== Nuclear cap-binding protein subunit 2 (ncbp-2) in Caenorhabditis elegans ==

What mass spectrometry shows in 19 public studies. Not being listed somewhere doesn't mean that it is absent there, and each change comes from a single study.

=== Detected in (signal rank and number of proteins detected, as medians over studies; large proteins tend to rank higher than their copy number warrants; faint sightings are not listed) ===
* whole organism | #1400 of 4300 (4 studies, 920 to 2000)
* larva | #1300 of 3300 (1 study)
* L4 larva | #2100 of 6000 (1 study)
* embryo | #1300 of 1900 (1 study)
* dauer larva | #1700 of 3100 (1 study)
* whole body | #2400 of 5100 (5 studies, 1900 to 2600)
* gonad | #1800 of 2700 (1 study)
* young adult | #2700 of 5200 (2 studies, 2600 to 2800)
* whole animal | #2700 of 5000 (3 studies, 2100 to 2900)

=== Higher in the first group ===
* added Sip1 vs no added chaperone [insoluble fraction of lysate from non-synchronized hsp-17 deletion Caenorhabditis elegans heated at 37 °C]: 2.3-fold (n=4)
* daf-2(e1370) vs wild type, both at day 15 of adulthood [whole adult C. elegans worms]: 2.1-fold (n=4)

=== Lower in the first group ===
* added Sip1 vs no added chaperone [soluble fraction of lysate from non-synchronized hsp-17 deletion Caenorhabditis elegans heated at 37 °C]: 1.8-fold (n=4)

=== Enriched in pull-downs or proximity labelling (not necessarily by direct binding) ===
* Sip1 pull-down vs pre-immune serum control, at 20 °C [antiserum co-immunoprecipitations from lysate of mixed-stage Caenorhabditis elegans worms]: quantified only in Sip1 20 °C (n=3)
* Hsp16.2 pull-down vs pre-immune serum control, at 20 °C [antiserum co-immunoprecipitations from lysate of mixed-stage Caenorhabditis elegans worms]: quantified only in Hsp16.2 20 °C (n=3)
* UV-crosslinked vs non-crosslinked oligo(dT) capture, wild type [oligo(dT) pull-downs from young adult wild-type Caenorhabditis elegans worms]: quantified only in WT crosslinked (n=2)